== CHMP4B, Charged multivesicular body protein 4b, Homo sapiens [Q9H444] (entries 1 to 271 of 1087) ==

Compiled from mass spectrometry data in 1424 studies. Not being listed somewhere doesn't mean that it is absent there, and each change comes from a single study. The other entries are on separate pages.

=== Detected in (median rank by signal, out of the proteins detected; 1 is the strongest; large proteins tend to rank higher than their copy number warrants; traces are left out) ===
  MFM223 and MDA-MB-231 cells  rank 200 of 6900 (1 study)
  chorionic villus  rank 78 of 680 (1 study)
  KM12C cells  rank 310 of 6800 (1 study)
  LX-2 cells  rank 320 of 7300 (2 studies, 150 to 480)
  3D intestinal model  rank 130 of 1100 (1 study)
  Flp-In T-REx 293 cells  rank 380 of 8300 (1 study)
  MM.1S cells  rank 310 of 5600 (8 studies, middle half 260 to 430)
  intestine  rank 210 of 2200 (1 study)
  intestinal epithelial cell monolayers  rank 350 of 5500 (1 study)
  SCC61 cells  rank 280 of 3300 (1 study)
  iPSC-derived astrocytes (Homo sapiens with JC polyomavirus)  rank 440 of 7600 (1 study)
  HMy2.C1R cells  rank 450 of 7700 (1 study)
  KM12SM cells  rank 440 of 6700 (1 study)
  liver metastasis  rank 460 of 7000 (1 study)
  NCI-H292 cells  rank 420 of 6000 (1 study)
  renal proximal tubular epithelial cells  rank 490 of 7500 (1 study)
  telencephalic organoids  rank 440 of 5900 (1 study)
  3D intestinal model (Homo sapiens with Entamoeba histolytica)  rank 200 of 1200 (1 study)
  occipital artery  rank 380 of 4200 (1 study)
  buccal epithelial cells  rank 130 of 440 (1 study)
  renal proximal tubular epithelial cells (Homo sapiens with BK polyomavirus)  rank 520 of 7500 (1 study)
  T-ALL cells  rank 520 of 7500 (1 study)
  EBC-1 cells  rank 440 of 5000 (2 studies, 390 to 490)
  OVSAHO cells  rank 440 of 5000 (1 study)
  HEK293A cells  rank 420 of 4400 (1 study)
  ABC-1 cells  rank 380 of 3300 (1 study)
  pancreatic ductal adenocarcinoma cells  rank 250 of 1400 (1 study)
  BeWo b30 cells  rank 430 of 4000 (1 study)
  OPM-2 cells  rank 610 of 8100 (1 study)
  JJN-3 cells  rank 630 of 8400 (1 study)
  RMG-1 cells  rank 350 of 2500 (1 study)
  LS1034 cells  rank 630 of 7900 (1 study)
  H441 cells  rank 620 of 7600 (3 studies, 220 to 880)
  NCI-H660 cells  rank 720 of 9500 (1 study)
  stratum corneum  rank 440 of 3500 (1 study)
  H292 cells  rank 300 of 1700 (1 study)
  H1792 cells  rank 400 of 2900 (1 study)
  SKOV3-IP1 cells  rank 600 of 6300 (1 study)
  LNCaP AI cells  rank 620 of 6700 (1 study)
  Ishikawa cells  rank 620 of 6800 (1 study)
  CD4+ CAR-T cells  rank 540 of 5100 (1 study)
  monocytes  rank 410 of 2900 (4 studies, 310 to 1000)
  stem cell-derived islets  rank 520 of 4700 (1 study)
  mammary epithelial and breast cancer cell lines  rank 500 of 4300 (1 study)
  monocyte-derived mature dendritic cells  rank 480 of 3900 (1 study)
  EA.hy926 cells  rank 680 of 7900 (2 studies, 640 to 730)
  microglia  rank 660 of 7200 (1 study)
  monocyte-derived mature dendritic cells (Homo sapiens with Human alphaherpesvirus 2)  rank 480 of 3900 (1 study)
  temporal artery  rank 500 of 4200 (1 study)
  SQ20B cells  rank 450 of 3200 (1 study)
  intestinal organoid monolayers (Homo sapiens with microbial community)  rank 630 of 6300 (1 study)
  monocyte-derived mature dendritic cells (Homo sapiens with Human alphaherpesvirus 1)  rank 490 of 3900 (1 study)
  Huh7 xenograft tumor (Homo sapiens with Mus musculus)  rank 520 of 4400 (1 study)
  SW480 cells  rank 650 of 6700 (8 studies, middle half 490 to 820)
  RC-K8 cells  rank 700 of 7800 (1 study)
  NT2 cells  rank 620 of 6100 (2 studies, 430 to 810)
  SEM cells  rank 740 of 8100 (1 study)
  blood  rank 480 of 3400 (1 study)
  NCI-H929 cells  rank 760 of 8500 (1 study)
  valve interstitial cells  rank 720 of 7600 (1 study)
  Panc 10.05 cells  rank 610 of 5500 (1 study)
  BEAS-2B cells  rank 600 of 5100 (2 studies, 440 to 760)
  HMC3 cells  rank 760 of 8100 (2 studies, 570 to 950)
  Calu-3 cells (Homo sapiens with Severe acute respiratory syndrome coronavirus 2)  rank 740 of 7400 (4 studies, 300 to 1600)
  colon goblet cells  rank 700 of 6800 (1 study)
  naive B cells  rank 500 of 3300 (2 studies, 470 to 520)
  KCNR cells  rank 810 of 8700 (1 study)
  OCI-Ly1 cells  rank 770 of 7900 (1 study)
  luminal progenitor cells  rank 670 of 5800 (1 study)
  mammary xenograft tumor (Homo sapiens with Mus musculus)  rank 800 of 8100 (1 study)
  alveolar type 2 epithelial cells  rank 460 of 2600 (1 study)
  synovial fibroblasts  rank 580 of 4100 (2 studies, 220 to 930)
  HMEC-1 cells  rank 520 of 3300 (1 study)
  brain organoids (Homo sapiens with Oropouche virus)  rank 660 of 5200 (1 study)
  BLM cells  rank 810 of 7700 (1 study)
  choroid plexus organoids  rank 740 of 6300 (1 study)
  frontal lobe  rank 510 of 3000 (1 study)
  prefrontal cortex  rank 880 of 8500 (1 study)
  1321N1 cells  rank 990 of 11000 (1 study)
  HT-29 cells  rank 810 of 7100 (6 studies, 360 to 1600)
  mature monocyte-derived dendritic cells (Homo sapiens with human herpesvirus 2)  rank 590 of 3800 (1 study)
  RCC4 cells  rank 760 of 6300 (1 study)
  HUVEC  rank 760 of 6300 (6 studies, 490 to 1900)
  tear fluid  rank 500 of 2700 (6 studies, 190 to 700)
  kidney tubules  rank 680 of 5000 (1 study)
  HFE cells  rank 400 of 1700 (1 study)
  LP-1 cells  rank 870 of 8100 (1 study)
  cartilage chondrocytes  rank 540 of 3100 (1 study)
  A431 cells  rank 770 of 6200 (4 studies, 250 to 2800)
  mature monocyte-derived dendritic cells  rank 600 of 3800 (1 study)
  A431/CCKBR cells  rank 580 of 3500 (1 study)
  SaOS-2 cells  rank 720 of 5400 (2 studies, 180 to 1300)
  MDA-MB-436 cells  rank 400 of 1600 (1 study)
  double-positive cells  rank 750 of 5800 (1 study)
  fibroblasts (Homo sapiens with Murine respirovirus)  rank 850 of 7300 (1 study)
  MAST109 cells  rank 930 of 8700 (1 study)
  epidermis of skin equivalent  rank 600 of 3700 (1 study)
  pancreatic duct-like organoids  rank 720 of 5200 (2 studies, 640 to 790)
  SK-MEL-147 cells  rank 890 of 8000 (1 study)
  COR-L24 cells  rank 920 of 8500 (1 study)
  gastric cancer cell lines  rank 870 of 7500 (1 study)
  C3A cells  rank 590 of 3400 (1 study)
  prostate cancer organoids  rank 850 of 7100 (1 study)
  SK-MEL-28 cells  rank 850 of 7000 (2 studies, 740 to 960)
  HEK293 Flp-In cells  rank 940 of 8400 (1 study)
  LS180 cells  rank 1100 of 11000 (1 study)
  colorectal adenoma  rank 740 of 5200 (2 studies, 710 to 760)
  urothelial cells  rank 890 of 7500 (1 study)
  LPS141 cells  rank 840 of 6600 (1 study)
  OVCAR-3 cells  rank 890 of 7300 (3 studies, 350 to 4000)
  peripheral blood mononuclear cells  rank 800 of 5900 (5 studies, 560 to 1600)
  midbrain organoids  rank 690 of 4400 (2 studies, 550 to 830)
  JHOC-5 cells  rank 860 of 6900 (2 studies, 790 to 940)
  neurons  rank 790 of 5800 (1 study)
  colorectal cancer organoids  rank 830 of 6200 (3 studies, 570 to 930)
  MCF7-TR cells  rank 380 of 1300 (1 study)
  hematopoietic stem cells  rank 620 of 3500 (1 study)
  iPSC-derived midbrain progenitor cells  rank 870 of 6700 (1 study)
  germinal vesicle oocytes  rank 830 of 6000 (1 study)
  intervertebral disc (Homo sapiens with Mycobacterium tuberculosis)  rank 400 of 1400 (1 study)
  LN-18 cells  rank 510 of 2300 (1 study)
  Mast97 cells  rank 1000 of 8700 (1 study)
  Caco-2 cells (Homo sapiens with Severe acute respiratory syndrome coronavirus 2)  rank 770 of 5100 (4 studies, 580 to 1600)
  AC16 cells (Homo sapiens with Severe acute respiratory syndrome coronavirus 2)  rank 710 of 4400 (1 study)
  urothelial cells (Homo sapiens with BK polyomavirus)  rank 940 of 7500 (1 study)
  ovarian tumor  rank 930 of 7300 (3 studies, 890 to 1200)
  NCI-H1975 cells  rank 970 of 7900 (1 study)
  patient-derived tumoroids  rank 890 of 6600 (1 study)
  esophagus  rank 740 of 4600 (4 studies, 490 to 1300)
  intermediate monocytes  rank 700 of 4100 (1 study)
  neural retina  rank 310 of 810 (1 study)
  HPAF-II cells  rank 680 of 3800 (2 studies, 610 to 750)
  U1 cells (Homo sapiens with Human immunodeficiency virus 1)  rank 890 of 6400 (1 study)
  SK-OV-3 cells  rank 650 of 3400 (6 studies, 520 to 1900)
  AsPC-1 cells  rank 710 of 4000 (3 studies, 690 to 780)
  cardiac microtissue  rank 640 of 3300 (1 study)
  breast cell lines  rank 540 of 2300 (1 study)
  osteoblasts  rank 960 of 7100 (1 study)
  SK-MEL-2 cells  rank 930 of 6600 (1 study)
  OE33 cells  rank 780 of 4600 (2 studies, 570 to 980)
  EGI-1 cells  rank 880 of 5800 (1 study)
  2-cell embryo  rank 900 of 6100 (1 study)
  SW1463 cells  rank 1100 of 8600 (1 study)
  endothelial colony forming cells  rank 1100 of 8300 (1 study)
  enteroids  rank 920 of 6300 (1 study)
  glioma stem cells  rank 970 of 7000 (3 studies, 780 to 1400)
  substantia nigra  rank 810 of 4800 (3 studies, 630 to 1500)
  pheochromocytoma cells  rank 700 of 3600 (1 study)
  lung microvascular endothelial cells  rank 790 of 4600 (1 study)
  MOLT-4 cells  rank 870 of 5600 (2 studies, 670 to 1100)
  podocytes  rank 600 of 2700 (2 studies, 400 to 800)
  N/TERT keratinocytes  rank 800 of 4700 (1 study)
  MKN cells  rank 560 of 2200 (1 study)
  SW620 cells  rank 950 of 6500 (5 studies, 470 to 1400)
  SK-HEP-1 cells  rank 710 of 3600 (1 study)
  Expi293F cells  rank 690 of 3400 (1 study)
  hESC-derived organoids  rank 1000 of 7200 (1 study)
  leukemic stem/progenitor cells  rank 1100 of 7800 (1 study)
  LM2 cells  rank 1000 of 7400 (1 study)
  RD cells  rank 1100 of 7700 (2 studies, 680 to 1400)
  KURAMOCHI cells  rank 860 of 5100 (1 study)
  HaCaT cells  rank 760 of 3900 (7 studies, 330 to 1300)
  KM12L4a cells  rank 910 of 5600 (1 study)
  JSQ-3 cells  rank 690 of 3300 (1 study)
  AMO-1 cells  rank 770 of 3900 (2 studies, 550 to 990)
  reticulocytes  rank 420 of 1200 (1 study)
  hCMEC/D3 cells  rank 910 of 5500 (2 studies, 720 to 1100)
  AC16 cells  rank 990 of 6500 (2 studies, 600 to 1400)
  dermal lymphatic endothelial cells  rank 840 of 4600 (1 study)
  vertebra  rank 940 of 5700 (1 study)
  kidney tubular epithelial cells  rank 1200 of 9200 (1 study)
  Hs 766T cells  rank 650 of 2700 (1 study)
  THP-1 macrophages (Homo sapiens with Vaccinia virus)  rank 1100 of 7200 (1 study)
  neural progenitor cells  rank 1000 of 6500 (4 studies, 530 to 1800)
  T24 cells  rank 820 of 4400 (4 studies, 480 to 1400)
  CFPAC-1 cells  rank 600 of 2300 (1 study)
  HPAC cells  rank 820 of 4300 (2 studies, 730 to 910)
  bronchial epithelial cells (Homo sapiens with Severe acute respiratory syndrome coronavirus 2)  rank 930 of 5400 (1 study)
  dermal fibroblasts  rank 960 of 5700 (9 studies, middle half 850 to 1400)
  A-498 cells  rank 930 of 5300 (2 studies, 840 to 1000)
  NB4 cells  rank 900 of 4900 (2 studies, 730 to 1100)
  CD4+ T cells  rank 920 of 5200 (4 studies, 700 to 1700)
  PSN1 cells  rank 1200 of 8900 (1 study)
  iPSC-derived myoblasts  rank 970 of 5700 (1 study)
  T cells  rank 790 of 3700 (7 studies, 540 to 1100)
  LGG275 astrocytoma cells  rank 940 of 5300 (1 study)
  OKF6/TERT1 cells  rank 830 of 4100 (1 study)
  pericytes (Homo sapiens with Human immunodeficiency virus 1 with Severe acute respiratory syndrome coronavirus 2)  rank 1000 of 6500 (1 study)
  osteosarcoma cells  rank 1100 of 7100 (1 study)
  A549-ACE2 cells (Homo sapiens with Severe acute respiratory syndrome-related coronavirus)  rank 980 of 5700 (1 study)
  induced regulatory T cells  rank 760 of 3500 (1 study)
  PL-21 cells  rank 980 of 5700 (1 study)
  PC-3 cells  rank 1000 of 6400 (9 studies, middle half 730 to 1200)
  SNU-423 cells  rank 1100 of 6600 (1 study)
  neural stem cell spheroids  rank 670 of 2600 (1 study)
  H1299 cells  rank 1100 of 7300 (3 studies, 260 to 1400)
  iPSC-derived midbrain dopaminergic neurons  rank 1100 of 6800 (2 studies, 800 to 1300)
  colon cancer cells  rank 1000 of 6100 (1 study)
  MV4-11 cells  rank 1000 of 6300 (6 studies, 670 to 1300)
  JeKo-1 cells  rank 970 of 5500 (1 study)
  OE19 cells  rank 740 of 3200 (1 study)
  T2 cells  rank 900 of 4700 (1 study)
  Flp-In 293 cells  rank 1100 of 7700 (1 study)
  A549 cells (Homo sapiens with Severe acute respiratory syndrome coronavirus 2)  rank 840 of 4100 (4 studies, 640 to 1100)
  HFFF2 cells  rank 1100 of 6700 (1 study)
  bone marrow reticulocytes  rank 550 of 1700 (1 study)
  mature monocyte-derived dendritic cells (Homo sapiens with human herpesvirus 1)  rank 810 of 3800 (1 study)
  activated CD4+ T cells  rank 780 of 3400 (1 study)
  interventricular septum  rank 980 of 5400 (1 study)
  intrahepatic cholangiocarcinoma cell lines  rank 680 of 2700 (1 study)
  Ewing sarcoma xenograft tumors (Homo sapiens with Mus musculus)  rank 1000 of 5600 (1 study)
  fibroblasts  rank 1100 of 6800 (5 studies, 860 to 2100)
  Calu-3 cells  rank 1200 of 7400 (2 studies, 270 to 2000)
  pericytes (Homo sapiens with Severe acute respiratory syndrome coronavirus 2)  rank 1100 of 6500 (1 study)
  SH-SY5Y cells  rank 1100 of 7300 (14 studies, middle half 930 to 1900)
  Huh7 cells  rank 1100 of 6900 (13 studies, middle half 980 to 1800)
  astrocytes (Homo sapiens with Severe acute respiratory syndrome coronavirus 2)  rank 1000 of 5600 (1 study)
  SW1990 cells  rank 1100 of 7000 (1 study)
  HFE145 cells  rank 660 of 2400 (1 study)
  imBMEP-A cells  rank 800 of 3500 (1 study)
  skeletal muscle interstitial fluid  rank 260 of 380 (1 study)
  blastocyst  rank 1000 of 5800 (1 study)
  fibroblasts (Homo sapiens with Human betaherpesvirus 5)  rank 1100 of 6900 (1 study)
  dermal microvascular endothelial cells  rank 1100 of 6700 (2 studies, 960 to 1300)
  skin organoid epidermis  rank 1100 of 7100 (1 study)
  BT-20 cells  rank 1100 of 6000 (2 studies, 830 to 1300)
  bronchial epithelial cells (Homo sapiens with Severe acute respiratory syndrome-related coronavirus)  rank 1000 of 5400 (1 study)
  MRC-5 cells (Homo sapiens with Simian adenovirus Y25 with Severe acute respiratory syndrome coronavirus 2)  rank 1000 of 5900 (1 study)
  iPSC-derived cardioids  rank 920 of 4600 (1 study)
  bone marrow plasma cells  rank 850 of 3900 (1 study)
  testis  rank 1000 of 5700 (1 study)
  lymphoblastoid cells  rank 820 of 3600 (2 studies, 450 to 1200)
  SK-BR-3 cells  rank 1000 of 5600 (3 studies, 380 to 1400)
  HFFF-TERT fibroblasts  rank 1100 of 6900 (2 studies, 890 to 1400)
  urine  rank 610 of 2000 (7 studies, 510 to 1300)
  pancreatic cancer cell lines  rank 810 of 3500 (1 study)
  iPSC-derived neural cells  rank 1200 of 8300 (1 study)
  Jurkat cells  rank 1000 of 5600 (19 studies, middle half 830 to 1400)
  colon organoids  rank 800 of 3300 (3 studies, 410 to 1700)
  coronary artery  rank 410 of 880 (1 study)
  U251 cells  rank 1000 of 5400 (3 studies, 810 to 2600)
  monocyte-derived macrophages  rank 860 of 3900 (10 studies, middle half 820 to 1000)
  pancreatic neuroendocrine neoplasm  rank 1200 of 7000 (1 study)
  OCI-AML2 cells  rank 1000 of 5200 (2 studies, 810 to 1200)
  low-grade serous ovarian carcinoma cell lines  rank 1000 of 5500 (1 study)
  LS174T cells  rank 960 of 4700 (2 studies, 830 to 1100)
  HFFF2 cells (Homo sapiens with Human betaherpesvirus 5)  rank 1200 of 6800 (1 study)
  prostate tumor orthograft (Homo sapiens with Mus musculus)  rank 760 of 3000 (1 study)
  articular chondrocytes  rank 1200 of 7200 (1 study)
  ascending colon  rank 670 of 2300 (1 study)
  K562 cells  rank 1100 of 6100 (21 studies, middle half 920 to 1500)
  TT cells  rank 1300 of 8100 (1 study)
  MDA-MB-468 cells  rank 1100 of 5600 (5 studies, 520 to 1800)
  HFFF-TERT fibroblasts (Homo sapiens with Vaccinia virus)  rank 1200 of 6900 (2 studies, 920 to 1400)
  Caco-2 cells  rank 990 of 4900 (6 studies, 400 to 1800)
  chronic lymphocytic leukemia cells  rank 880 of 3800 (3 studies, 710 to 2100)
  AML cells  rank 1100 of 5800 (4 studies, 900 to 3200)
  MDA-MB-231 cells  rank 920 of 4100 (40 studies, middle half 650 to 1300)
  transplanted colon organoids  rank 980 of 4700 (1 study)
  U-87 MG cells  rank 1200 of 7400 (3 studies, 770 to 2100)
  head and neck squamous cell carcinoma tumor  rank 1400 of 9200 (1 study)
  IGROV1 cells  rank 1000 of 5200 (1 study)
  glioblastoma stem cells  rank 840 of 3400 (1 study)
  cholangiocytes  rank 1200 of 7500 (1 study)
  A549-ACE2 cells (Homo sapiens with Severe acute respiratory syndrome coronavirus 2)  rank 1100 of 5700 (3 studies, 1000 to 1500)
  keratinocytes  rank 920 of 4100 (6 studies, 780 to 1400)
  colon  rank 950 of 4300 (8 studies, middle half 680 to 1300)
  H9 embryonic stem cells  rank 980 of 4600 (1 study)
  THP-1 macrophages  rank 920 of 4000 (10 studies, middle half 770 to 1400)
  HK-2 cells (Homo sapiens with Severe acute respiratory syndrome coronavirus 2)  rank 960 of 4300 (1 study)
  endometrial organoids  rank 470 of 1100 (1 study)